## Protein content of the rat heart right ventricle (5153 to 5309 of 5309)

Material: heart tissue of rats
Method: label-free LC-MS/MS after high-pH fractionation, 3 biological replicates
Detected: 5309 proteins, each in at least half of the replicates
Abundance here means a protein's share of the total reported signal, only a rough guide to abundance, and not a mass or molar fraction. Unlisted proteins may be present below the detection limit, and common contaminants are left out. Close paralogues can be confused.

Rrn3 (RNA polymerase I-specific transcription initiation factor RRN3-like): 0.82 ppm, found in 2 of 3; Cd82 (Cd82 molecule): 0.81 ppm, found in 2 of 3; Xpot (exportin, tRNA): 0.81 ppm, found in 2 of 3; Tmed3 (transmembrane emp24 protein transport domain containing 3): 0.81 ppm, found in 2 of 3; Ccz1b (CCZ1 vacuolar protein trafficking and biogenesis associated): 0.81 ppm, found in 2 of 3; Stag1 (stromal antigen 1): 0.81 ppm, found in 2 of 3; Ppp4r1 (protein phosphatase 4, regulatory subunit 1): 0.81 ppm, found in 2 of 3; Rogdi (Protein rogdi homolog): 0.81 ppm, found in 2 of 3; Asb9 (ankyrin repeat and SOCS box-containing 11): 0.8 ppm; Arhgap26 (Rho GTPase activating protein 26): 0.8 ppm, found in 2 of 3; Akap8l (A kinase (PRKA) anchor protein 8-like): 0.79 ppm, found in 2 of 3; Pold1 (polymerase (DNA directed), delta 1, catalytic subunit): 0.79 ppm; Cyba (cytochrome b-245, alpha polypeptide): 0.79 ppm, found in 2 of 3; Qsox1 (Sulfhydryl oxidase 1): 0.79 ppm, found in 2 of 3; Prpf38a (pre-mRNA processing factor 38A): 0.78 ppm, found in 2 of 3; Trub2 (TruB pseudouridine (psi) synthase family member 2): 0.78 ppm; R3hdm2 (R3H domain containing 2): 0.78 ppm, found in 2 of 3; Pank1 (pantothenate kinase 1): 0.78 ppm, found in 2 of 3; Bet1 (Bet1 golgi vesicular membrane trafficking protein): 0.78 ppm, found in 2 of 3; Usp11 (ubiquitin specific peptidase 11): 0.78 ppm, found in 2 of 3; RGD1565685 (similar to RIKEN cDNA 1810030O07): 0.78 ppm, found in 2 of 3; Polr2l (similar to DNA-directed RNA polymerase II 7.6 kDa polypeptide (RPB10) (RPB7.6) (RPABC5)): 0.77 ppm, found in 2 of 3; Pde4d (phosphodiesterase 4D, cAMP-specific): 0.77 ppm, found in 2 of 3; Mblac2 (metallo-beta-lactamase domain containing 2): 0.77 ppm; Igsf1 (immunoglobulin superfamily, member 1): 0.77 ppm; Prcp (prolylcarboxypeptidase (angiotensinase C)): 0.77 ppm, found in 2 of 3; F11 (coagulation factor XI): 0.76 ppm, found in 2 of 3; Wdr45 (WD repeat domain 45): 0.76 ppm; Nppb (Natriuretic peptides B): 0.76 ppm, found in 2 of 3; Specc1 (sperm antigen with calponin homology and coiled-coil domains 1): 0.75 ppm, found in 2 of 3.
Wrnip1 (ATPase WRNIP1): 0.75 ppm, found in 2 of 3; Dhrs1 (dehydrogenase/reductase (SDR family) member 1): 0.75 ppm, found in 2 of 3; Sugp1 (SURP and G patch domain containing 1): 0.74 ppm; Carns1 (carnosine synthase 1): 0.73 ppm, found in 2 of 3; Taf10 (TAF10 RNA polymerase II, TATA box binding protein (TBP)-associated factor): 0.73 ppm, found in 2 of 3; Exosc3 (exosome component 3): 0.73 ppm; Rtf1 (Rtf1, Paf1/RNA polymerase II complex component, homolog (S. cerevisiae)): 0.73 ppm, found in 2 of 3; Adamtsl4 (ADAMTS-like protein 4): 0.73 ppm, found in 2 of 3; XAF1 (XIAP associated factor-1): 0.72 ppm, found in 2 of 3; Eif4enif1 (eukaryotic translation initiation factor 4E nuclear import factor 1): 0.72 ppm, found in 2 of 3; Map3k7 (Mitogen-activated protein kinase kinase kinase 7): 0.72 ppm; Arhgef11 (Rho guanine nucleotide exchange factor (GEF) 11): 0.72 ppm, found in 2 of 3; Usp38 (ubiquitin specific peptidase 38): 0.72 ppm; Tbc1d10b (TBC1 domain family, member 10b): 0.72 ppm, found in 2 of 3; B3gat3 (beta-1,3-glucuronyltransferase 3): 0.72 ppm, found in 2 of 3; Rhbdf1 (Inactive rhomboid protein 1): 0.72 ppm, found in 2 of 3; Dchs1 (Protocadherin-16): 0.72 ppm, found in 2 of 3; Sfxn5 (Sideroflexin-5): 0.71 ppm, found in 2 of 3; Schip1 (schwannomin interacting protein 1): 0.71 ppm, found in 2 of 3; Ythdc1 (YTH domain containing 1): 0.7 ppm; Ushbp1 (Harmonin-binding protein USHBP1): 0.7 ppm, found in 2 of 3; Cdkn2c (cyclin-dependent kinase inhibitor 2C (p18, inhibits CDK4)): 0.7 ppm, found in 2 of 3; Btd (biotinidase): 0.7 ppm, found in 2 of 3; Vamp4 (vesicle-associated membrane protein 4): 0.7 ppm; Nefl (Neurofilament light polypeptide): 0.69 ppm, found in 2 of 3; Wtap (Wilms tumor 1 associated protein): 0.69 ppm, found in 2 of 3; Tubb4a (tubulin, beta 4A class IVa): 0.68 ppm; Cybb (cytochrome b-245, beta polypeptide): 0.68 ppm, found in 2 of 3; Dcbld2 (discoidin, CUB and LCCL domain containing 2): 0.68 ppm; RGD1560129 (protein FAM122B-like): 0.68 ppm.
Exoc3l4 (exocyst complex component 3-like 4): 0.68 ppm, found in 2 of 3; Angpt1 (angiopoietin 1): 0.67 ppm, found in 2 of 3; Phka2 (phosphorylase kinase, alpha 2): 0.67 ppm, found in 2 of 3; Casp3 (Caspase-3): 0.67 ppm, found in 2 of 3; Eif1ad (Probable RNA-binding protein EIF1AD): 0.67 ppm, found in 2 of 3; Ipo11 (importin 11): 0.66 ppm, found in 2 of 3; Sgpp1 (sphingosine-1-phosphate phosphatase 1): 0.66 ppm, found in 2 of 3; Ppp1r9b (protein phosphatase 1, regulatory subunit 9B): 0.66 ppm, found in 2 of 3; Casc3 (cancer susceptibility candidate 3): 0.66 ppm; Specc1l (Cytospin-A): 0.65 ppm, found in 2 of 3; Heph (Hephaestin): 0.65 ppm, found in 2 of 3; Znrf2 (zinc and ring finger 2): 0.65 ppm, found in 2 of 3; Ptprj (protein tyrosine phosphatase, receptor type, J): 0.64 ppm; Irs1 (insulin receptor substrate 1): 0.64 ppm, found in 2 of 3; Uevld (UEV and lactate/malate dehyrogenase domains): 0.64 ppm, found in 2 of 3; Gtf2b (general transcription factor IIB): 0.64 ppm, found in 2 of 3; Mgme1 (mitochondrial genome maintenance exonuclease 1): 0.64 ppm, found in 2 of 3; Naa11 (N-alpha-acetyltransferase 11): 0.64 ppm, found in 2 of 3; Plcg2 (phospholipase C, gamma 2): 0.63 ppm; Gtpbp5 (mitochondrial ribosome-associated GTPase 2): 0.63 ppm, found in 2 of 3; Tab2 (TGF-beta-activated kinase 1 and MAP3K7-binding protein 2): 0.63 ppm, found in 2 of 3; Dapk2 (death-associated protein kinase 2): 0.63 ppm, found in 2 of 3; Slc7a13 (Solute carrier family 7 member 13): 0.62 ppm, found in 2 of 3; RGD1563084 (TBC1 domain family, member 8B (with GRAM domain)): 0.62 ppm, found in 2 of 3; Irf3 (interferon regulatory factor 3): 0.62 ppm, found in 2 of 3; Ddx28 (DEAD (Asp-Glu-Ala-Asp) box polypeptide 28): 0.62 ppm; Atpsckmt (ATP synthase subunit C lysine N-methyltransferase): 0.62 ppm, found in 2 of 3; Snx33 (sorting nexin 33): 0.61 ppm, found in 2 of 3; Dhrs13 (similar to hypothetical protein MGC23280): 0.59 ppm, found in 2 of 3; RGD1309779 (similar to ENSANGP00000021391): 0.59 ppm, found in 2 of 3.
Rcor1 (REST corepressor 1-like): 0.59 ppm, found in 2 of 3; Pbrm1 (polybromo 1): 0.59 ppm, found in 2 of 3; Art1 (ADP-ribosyltransferase 1): 0.58 ppm, found in 2 of 3; Arrb2 (arrestin, beta 2): 0.58 ppm, found in 2 of 3; Uba7 (ubiquitin-like modifier activating enzyme 7): 0.57 ppm, found in 2 of 3; Sh3d19 (SH3 domain containing 19): 0.57 ppm, found in 2 of 3; Septin10 (Septin-10): 0.57 ppm, found in 2 of 3; Kif3a (kinesin family member 3a): 0.57 ppm, found in 2 of 3; Tarbp2 (RISC-loading complex subunit TARBP2): 0.57 ppm, found in 2 of 3; Pla2g4a (phospholipase A2, group IVA (cytosolic, calcium-dependent)): 0.57 ppm, found in 2 of 3; Prpf38b (Pre-mRNA-splicing factor 38B): 0.56 ppm, found in 2 of 3; Gtf3c2 (general transcription factor IIIC, polypeptide 2, beta): 0.56 ppm; Saraf (store-operated calcium entry-associated regulatory factor): 0.56 ppm, found in 2 of 3; Rem1 (RAS (RAD and GEM)-like GTP-binding 1): 0.56 ppm, found in 2 of 3; RGD1307554 (similar to CG16812-PA): 0.56 ppm, found in 2 of 3; Rbm42 (RNA-binding protein 42): 0.55 ppm, found in 2 of 3; Crebbp (CREB binding protein): 0.55 ppm, found in 2 of 3; Paxbp1 (PAX3 and PAX7 binding protein 1): 0.55 ppm, found in 2 of 3; Numbl (Numb-like protein): 0.54 ppm, found in 2 of 3; Atf7 (activating transcription factor 7): 0.54 ppm, found in 2 of 3; Rin3 (Ras and Rab interactor 3): 0.54 ppm, found in 2 of 3; Vcam1 (vascular cell adhesion molecule 1): 0.54 ppm, found in 2 of 3; Custos (Protein CUSTOS): 0.53 ppm, found in 2 of 3; RGD1311744 (similar to RIKEN cDNA 5830475I06): 0.53 ppm, found in 2 of 3; Dnajc25 (DnaJ (Hsp40) homolog, subfamily C, member 25): 0.53 ppm, found in 2 of 3; ENSRNOG00000050829 (Uncharacterized protein): 0.53 ppm; Gpn1 (GPN-loop GTPase 1): 0.53 ppm, found in 2 of 3; Pnpla6 (patatin-like phospholipase domain containing 6): 0.52 ppm, found in 2 of 3; Rnf126 (ring finger protein 126): 0.51 ppm, found in 2 of 3; Clcn7 (chloride channel, voltage-sensitive 7): 0.51 ppm, found in 2 of 3.
Pdzd11 (PDZ domain containing 11): 0.5 ppm, found in 2 of 3; ENSRNOG00000050567 (N-acetyltransferase domain containing 1): 0.49 ppm, found in 2 of 3; ENSRNOG00000021986 (Uncharacterized protein): 0.49 ppm, found in 2 of 3; Nab1 (NGFI-A-binding protein 1): 0.49 ppm, found in 2 of 3; ENSRNOG00000048096 (pleckstrin homology domain containing, family A member 6): 0.48 ppm, found in 2 of 3; Gemin5 (gem (nuclear organelle) associated protein 5): 0.48 ppm, found in 2 of 3; Cd55 (Cd55 molecule): 0.48 ppm, found in 2 of 3; Ascc3 (activating signal cointegrator 1 complex subunit 3): 0.48 ppm, found in 2 of 3; Cnksr1 (connector enhancer of kinase suppressor of Ras 1): 0.47 ppm, found in 2 of 3; Gtf3c3 (general transcription factor IIIC, polypeptide 3): 0.46 ppm, found in 2 of 3; Rbm33 (RNA binding motif protein 33): 0.46 ppm, found in 2 of 3; Nop16 (Nucleolar protein 16): 0.45 ppm, found in 2 of 3; Mcm3 (minichromosome maintenance complex component 3): 0.45 ppm, found in 2 of 3; Pabir1 (P2R1A-PPP2R2A-interacting phosphatase regulator 1): 0.45 ppm, found in 2 of 3; Ghr (Growth hormone receptor): 0.45 ppm, found in 2 of 3; Xab2 (XPA binding protein 2): 0.45 ppm, found in 2 of 3; Pom121 (POM121 transmembrane nucleoporin): 0.44 ppm, found in 2 of 3; Asnsd1 (asparagine synthetase domain containing 1): 0.43 ppm, found in 2 of 3; Plod2 (procollagen lysine, 2-oxoglutarate 5-dioxygenase 2): 0.43 ppm, found in 2 of 3; Sp3 (Sp3 transcription factor): 0.42 ppm, found in 2 of 3; Qprt (Nicotinate-nucleotide pyrophosphorylase [carboxylating]): 0.42 ppm, found in 2 of 3; Zbtb7a (zinc finger and BTB domain containing 7a): 0.42 ppm, found in 2 of 3; Ddx41 (DEAD (Asp-Glu-Ala-Asp) box polypeptide 41): 0.41 ppm, found in 2 of 3; Ireb2 (Iron-responsive element-binding protein 2): 0.39 ppm, found in 2 of 3; Cx3cl1 (chemokine (C-X3-C motif) ligand 1): 0.36 ppm, found in 2 of 3; Elmsan1 (ELM2 and Myb/SANT-like domain containing 1): 0.36 ppm, found in 2 of 3; Tcirg1 (T-cell, immune regulator 1, ATPase, H+ transporting, lysosomal V0 subunit A3): 0.36 ppm, found in 2 of 3; Cyp51a1 (Lanosterol 14-alpha demethylase): 0.35 ppm, found in 2 of 3; Rhoq (ras homolog family member Q): 0.33 ppm, found in 2 of 3; Lnx2 (ligand of numb-protein X 2): 0.32 ppm, found in 2 of 3.
Arl2bp (ADP-ribosylation factor-like protein 2-binding protein): 0.31 ppm, found in 2 of 3; Trmt61a (tRNA (adenine(58)-N(1))-methyltransferase catalytic subunit TRMT61A): 0.3 ppm, found in 2 of 3; Nr2f6 (nuclear receptor subfamily 2, group F, member 6): 0.29 ppm, found in 2 of 3; Gas7 (growth arrest specific 7): 0.27 ppm, found in 2 of 3; Pigu (GPI-anchor transamidase component PIGU): 0.25 ppm, found in 2 of 3; Foxo1 (Forkhead box protein O1): 0.2 ppm, found in 2 of 3; Atl1 (Atlastin-1): 0.14 ppm, found in 2 of 3.